## tgt (Queuine tRNA-ribosyltransferase) in Streptococcus pneumoniae

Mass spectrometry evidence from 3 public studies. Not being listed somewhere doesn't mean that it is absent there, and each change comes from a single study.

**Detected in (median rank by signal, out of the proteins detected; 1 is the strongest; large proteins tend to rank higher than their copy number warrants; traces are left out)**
cultured cells | no. 360 of 1000 (3 studies, 220 to 410)

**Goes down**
cultures of Streptococcus pneumoniae strain 4496 | RPMI with glucose vs serum | 1.9-fold (n=6)
cultures of Streptococcus pneumoniae strain 4496 | RPMI with galactose vs serum | 2.4-fold (n=6)